# Mus musculus Cdc25a (M-phase inducer phosphatase 1) [P48964]

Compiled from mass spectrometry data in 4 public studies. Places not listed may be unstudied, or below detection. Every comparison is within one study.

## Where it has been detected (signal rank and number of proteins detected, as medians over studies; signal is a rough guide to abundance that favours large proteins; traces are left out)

cortical GFP-negative cells: #840 of 3200 (1 study)
embryonic stem cells: #4400 of 7200 (1 study)

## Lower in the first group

72 h of epiblast-like cell induction vs untreated, in mouse embryonic stem cells (E14TG2a) differentiated towards epiblast-like cells: 3.2x (n=4)

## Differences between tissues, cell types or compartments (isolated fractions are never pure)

GFP-positive interneurons vs GFP-negative cells, both from sham mice, in Mus musculus: 12x higher (n=6)

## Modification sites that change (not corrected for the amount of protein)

S18 phosphorylation (P48964): cisplatin (5 µM, 4 h) vs untreated, in mouse embryonic stem cells grown in SILAC medium: 1.9x lower (n=6)
S18 phosphorylation (P48964): etoposide (0.5 µM, 4 h) vs untreated, in mouse embryonic stem cells grown in SILAC medium: 3.2x lower (n=2)
S284 phosphorylation (P48964): 4OHT induction of cRAF-ErT2 (2 h) vs non-induced, both with DMSO, in Erk1-knockout, Erk2-null mouse embryonic stem cells expressing analogue-sensitive Erk2 Q103A and inducible cRAF-ErT2: 1.7x lower (n=3)
S284 phosphorylation (P48964): 1-NM-PP1 vs DMSO pretreatment, both with 4OHT induction, in Erk1-knockout, Erk2-null mouse embryonic stem cells expressing analogue-sensitive Erk2 Q103A and inducible cRAF-ErT2: 1.8x higher (n=3)
S287 phosphorylation (P48964): 4OHT induction of cRAF-ErT2 (2 h) vs non-induced, both with DMSO, in Erk1-knockout, Erk2-null mouse embryonic stem cells expressing analogue-sensitive Erk2 Q103A and inducible cRAF-ErT2: 2.2x lower (n=3)
S287 phosphorylation (P48964): 1-NM-PP1 vs DMSO pretreatment, both with 4OHT induction, in Erk1-knockout, Erk2-null mouse embryonic stem cells expressing analogue-sensitive Erk2 Q103A and inducible cRAF-ErT2: 2.4x higher (n=3)